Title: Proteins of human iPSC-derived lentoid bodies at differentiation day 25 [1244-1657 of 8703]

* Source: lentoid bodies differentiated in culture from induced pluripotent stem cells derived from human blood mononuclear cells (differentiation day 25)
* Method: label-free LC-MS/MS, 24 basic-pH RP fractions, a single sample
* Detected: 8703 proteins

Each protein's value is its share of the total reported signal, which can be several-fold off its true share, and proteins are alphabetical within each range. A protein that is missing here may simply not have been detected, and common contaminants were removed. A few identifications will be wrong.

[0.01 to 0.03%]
ABHD10 [Q9NUJ1]; ABRACL [Q9P1F3]; ACACA [Q13085]; ACAD9 [Q9H845]; ACOT1/ACOT2 [Q86TX2]; ACP1 [P24666]; ACSL3 [O95573]; ADGRA2 [Q96PE1]; AFDN [P55196]; AGK [Q53H12]; AGPS [O00116]; AHCYL1 [O43865].
AK3 [Q9UIJ7]; AK4 [P27144]; AKAP13 [Q12802]; ALCAM [Q13740]; ALDH1B1 [P30837]; ANXA11 [P50995]; ANXA3 [P12429]; AP1B1 [Q10567]; AP1M1 [Q9BXS5]; APRT [P07741]; ARFGAP1 [Q8N6T3]; ARHGAP17 [Q68EM7].
ARID1A [O14497]; ARMC9 [Q7Z3E5]; ARSB [P15848]; ATP13A1 [Q9HD20]; ATP5MG [O75964]; ATP5PF [P18859]; ATXN10 [Q9UBB4]; BACC1 [Q8IXM2]; BAIAP2 [Q9UQB8]; BCLAF1 [Q9NYF8]; BOLA2 [Q9H3K6]; BPNT2 [Q9NX62].
BRIX1 [Q8TDN6]; BTF3L4 [Q96K17]; CAMK2D [Q13557]; CAT [P04040]; CBR1 [P16152]; CBX1 [P83916]; CCAR1 [Q8IX12]; CD276 [Q5ZPR3]; CDC37 [Q16543]; CDK11B [P21127]; CDK5RAP3 [Q96JB5]; CDK6 [Q00534].
CGAS [Q8N884]; CIAO2B [Q9Y3D0]; CIRBP [Q14011]; CISD2 [Q8N5K1]; CLASP1 [Q7Z460]; CLIP2 [Q9UDT6]; CMPK1 [P30085]; COMT [P21964]; COPS3 [Q9UNS2]; COPS6 [Q7L5N1]; COTL1 [Q14019]; CPOX [P36551].
CPPED1 [Q9BRF8]; CPSF7 [Q8N684]; CRMP1 [Q14194]; CSDE1 [O75534]; CTNNBL1 [Q8WYA6]; CTPS2 [Q9NRF8]; CUL1 [Q13616]; CUL5 [Q93034]; CYB5R2 [Q6BCY4]; CYP51A1 [Q16850]; DBNL [Q9UJU6]; DCTN4 [Q9UJW0].
DDT/DDTL [P30046]; DDX19A [Q9NUU7]; DDX21 [Q9NR30]; DEK [P35659]; DFFA [O00273]; DICER1 [Q9UPY3]; DIS3 [Q9Y2L1]; DLG1 [Q12959]; DNAJA2 [O60884]; DNAJC8 [O75937]; DNPEP [Q9ULA0]; DOCK1 [Q14185].
DOCK7 [Q96N67]; DPF2 [Q92785]; DUSP3 [P51452]; ECH1 [Q13011]; EDIL3 [O43854]; EHD4 [Q9H223]; EIF3H [O15372]; EIF4E [P06730]; EIF6 [P56537]; ELOB [Q15370]; EML3 [Q32P44]; ENAH [Q8N8S7].
EPHX1 [P07099]; ERH [P84090]; EXOC2 [Q96KP1]; FARSA [Q9Y285]; FAU [P62861]; FDXR [P22570]; FEN1 [P39748]; FGF2 [P09038]; FHL3 [Q13643]; FHOD1 [Q9Y613]; FKBP11 [Q9NYL4]; FLII [Q13045].
FLRT2 [O43155]; FMOD [Q06828]; FREM1 [Q5H8C1]; FTO [Q9C0B1]; FXR1 [P51114]; GALC [P54803]; GAPVD1 [Q14C86]; GAR1 [Q9NY12]; GGT1/GGT3P [P19440]; GLS [O94925]; GNA11 [P29992]; GNG2 [P59768].
GNL1 [P36915]; GPS1 [Q13098]; GPX4 [P36969]; GRN [P28799]; GTPBP4 [Q9BZE4]; HDGFL2 [Q7Z4V5]; HEATR1 [Q9H583]; HEXA [P06865]; HIBADH [P31937]; HIP1 [O00291]; HMCN1 [Q96RW7]; HNRNPLL [Q8WVV9].
HTRA3 [P83110]; HTT [P42858]; IARS2 [Q9NSE4]; INPPL1 [O15357]; IRF2BPL [Q9H1B7]; IRGQ [Q8WZA9]; IST1 [P53990]; ITGB5 [P18084]; JPT2 [Q9H910]; KANK2 [Q63ZY3]; KDM5C [P41229]; KLC4 [Q9NSK0].
KPNA6 [O60684]; LAMTOR1 [Q6IAA8]; LAMTOR5 [O43504]; LGALS3 [P17931]; LOX [P28300]; LSM2 [Q9Y333]; LSM4 [Q9Y4Z0]; LTN1 [O94822]; MAGOH [P61326]; MANBA [O00462]; MANF [P55145]; MAP1S [Q66K74].
MAP2K2 [P36507]; MAP4K5 [Q9Y4K4]; MAT2B [Q9NZL9]; MCM6 [Q14566]; MCTS1 [Q9ULC4]; MIA3 [Q5JRA6]; MPRIP [Q6WCQ1]; MPST [P25325]; MSH2 [P43246]; MT-CO2 [P00403]; MTDH [Q86UE4]; MTR [Q99707].
MTREX [P42285]; MYBBP1A [Q9BQG0]; MYG1 [Q9HB07]; MYH14 [Q7Z406]; MYL9 [P24844]; NAA15 [Q9BXJ9]; NAE1 [Q13564]; NAP1L4 [Q99733]; NAT10 [Q9H0A0]; NBAS [A2RRP1]; NCBP1 [Q09161]; NDUFA9 [Q16795].
NDUFAB1 [O14561]; NEK9 [Q8TD19]; NGFR [P08138]; NIPBL [Q6KC79]; NLN [Q9BYT8]; NPLOC4 [Q8TAT6]; NRP1 [O14786]; NT5DC2 [Q9H857]; NUCB2 [P80303]; NUDT4 [Q9NZJ9]; NUP107 [P57740]; NUP153 [P49790].
NUP214 [P35658]; PACS1 [Q6VY07]; PACSIN2 [Q9UNF0]; PAIP1 [Q9H074]; PALM2AKAP2 [Q9Y2D5]; PBRM1 [Q86U86]; PCK2 [Q16822]; PCMT1 [P22061]; PDCD4 [Q53EL6]; PDCD5 [O14737]; PDGFRB [P09619]; PDS5B [Q9NTI5].
PDXK [O00764]; PECAM1 [P16284]; PFDN2 [Q9UHV9]; PFDN6 [O15212]; PGM2L1 [Q6PCE3]; PGM5 [Q15124]; PHLDB1 [Q86UU1]; PLBD2 [Q8NHP8]; PLCB3 [Q01970]; PLPBP [O94903]; PLRG1 [O43660]; PML [P29590].
PMM2 [O15305]; PMPCA [Q10713]; PMPCB [O75439]; POFUT2 [Q9Y2G5]; POLB [P06746]; POR [P16435]; PPM1F [P49593]; PPP1R18 [Q6NYC8]; PPP6R3 [Q5H9R7]; PPT1 [P50897]; PRMT5 [O14744]; PRRC2A [P48634].
PSMB3 [P49720]; PSMB4 [P28070]; PSMB6 [P28072]; PSME3 [P61289]; PTGR1 [Q14914]; PTPA [Q15257]; PTPN1 [P18031]; PTPN11 [Q06124]; PTPN23 [Q9H3S7]; PYGL [P06737]; RAB32 [Q13637]; RAD50 [Q92878].
RAVER1 [Q8IY67]; RBM42 [Q9BTD8]; RBP1 [P09455]; RFX5 [P48382]; RIC8A [Q9NPQ8]; ROCK1 [Q13464]; RPS24 [P62847]; RPS6KA3 [P51812]; RRP12 [Q5JTH9]; SAE1 [Q9UBE0]; SART1 [O43290]; SART3 [Q15020].
SCFD1 [Q8WVM8]; SCRIB [Q14160]; SCRN1 [Q12765]; SEC24A [O95486]; SEC61A1 [P61619]; SEPHS1 [P49903]; SF1 [Q15637]; SF3A2 [Q15428]; SGTA [O43765]; SKIC8 [Q9GZS3]; SLC16A1 [P53985]; SLC2A3/SLC2A14 [P11169].
SLK [Q9H2G2]; SMS [P52788]; SMTN [P53814]; SMU1 [Q2TAY7]; SNAP23 [O00161]; SNRNP40 [Q96DI7]; SNRPA [P09012]; SNRPA1 [P09661]; SNRPF [P62306]; SNW1 [Q13573]; SNX3 [O60493]; SON [P18583].
SPAG9 [O60271]; SPATS2L [Q9NUQ6]; SRP68 [Q9UHB9]; SRPRB [Q9Y5M8]; SRSF10 [O75494]; SRSF11 [Q05519]; SSR1 [P43307]; SSR4 [P51571]; STAT2 [P52630]; SUCLA2 [Q9P2R7]; SUCLG1 [P53597]; SUPT5H [O00267].
SYMPK [Q92797]; SYNE1 [Q8NF91]; SYNE2 [Q8WXH0]; TAX1BP3 [O14907]; TBC1D4 [O60343]; TBL2 [Q9Y4P3]; TECR [Q9NZ01]; TEX10 [Q9NXF1]; THOC2 [Q8NI27]; THOP1 [P52888]; TIGAR [Q9NQ88]; TM9SF3 [Q9HD45].
TMED9 [Q9BVK6]; TMEM119 [Q4V9L6]; TNS3 [Q68CZ2]; TOMM70 [O94826]; TP53I3 [Q53FA7]; TRAK1 [Q9UPV9]; TRIP11 [Q15643]; TRIP12 [Q14669]; TWF1 [Q12792]; TXLNA [P40222]; TXNRD1 [Q16881]; U2AF1 [Q01081].
UACA [Q9BZF9]; UBAP2L [Q14157]; UBTF [P17480]; UCHL3 [P15374]; UFL1 [O94874]; UFM1 [P61960]; UMPS [P11172]; UQCRFS1/UQCRFS1P1 [P47985]; UROD [P06132]; USP39 [Q53GS9]; USP47 [Q96K76]; VAMP2 [P63027].
VAPB [O95292]; VPS29 [Q9UBQ0]; VTA1 [Q9NP79]; WDR87 [Q6ZQQ6]; XPOT [O43592]; XRN2 [Q9H0D6]; ZNF326 [Q5BKZ1].

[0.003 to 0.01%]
ACOT7 [O00154]; ARHGEF2 [Q92974]; ARID3A [Q99856]; ARPC5L [Q9BPX5]; BAG6 [P46379]; BAX [Q07812]; BLVRA [P53004]; BTF3 [P20290]; CAP2 [P40123]; CAPG [P40121]; CCDC124 [Q96CT7]; CCDC47 [Q96A33]; CDH11 [P55287]; CDH13 [P55290]; COPS5 [Q92905]; CRYZ [Q08257].
CTSZ [Q9UBR2]; EIF1 [P41567]; EMC1 [Q8N766]; EPHA2 [P29317]; EPN1 [Q9Y6I3]; ESYT2 [A0FGR8]; EXOC7 [Q9UPT5]; FNDC3A [Q9Y2H6]; FXR2 [P51116]; GFUS [Q13630]; GIPC1 [O14908]; GMPPB [Q9Y5P6]; GPC6 [Q9Y625]; GSK3B [P49841]; H1-10 [Q92522]; HECTD1 [Q9ULT8].
HMGB3 [O15347]; IDI1 [Q13907]; IPO11 [Q9UI26]; KDM3B [Q7LBC6]; LYPLA2 [O95372]; METAP2 [P50579]; MMP2 [P08253]; MMUT [P22033]; MPI [P34949]; MTOR [P42345]; NAPRT [Q6XQN6]; NAXE [Q8NCW5]; NOP2 [P46087]; OVCA2 [Q8WZ82]; PC [P11498]; PELP1 [Q8IZL8].
PFN2 [P35080]; PGRMC2 [O15173]; PICALM [Q13492]; PIK3R4 [Q99570]; PITPNA [Q00169]; POFUT1 [Q9H488]; POLR2A [P24928]; PRPF4 [O43172]; QDPR [P09417]; RAB14 [P61106]; RAB34 [Q9BZG1]; RABL6 [Q3YEC7]; RBM12 [Q9NTZ6]; RCC1 [P18754]; RFC3 [P40938]; RNF214 [Q8ND24].
RPL10 [P27635]; RPS23 [P62266]; RUFY1 [Q96T51]; S100A4 [P26447]; SBDS [Q9Y3A5]; SH3BP1 [Q9Y3L3]; SLC25A11 [Q02978]; SPCS1 [Q9Y6A9]; STAU1 [O95793]; SUGP2 [Q8IX01]; TBCB [Q99426]; TNPO3 [Q9Y5L0]; TUBB3 [Q13509]; TXNDC12 [O95881]; UBE2K [P61086]; UFD1 [Q92890].
YLPM1 [P49750]; ZC3H15 [Q8WU90]; ZNF638 [Q14966].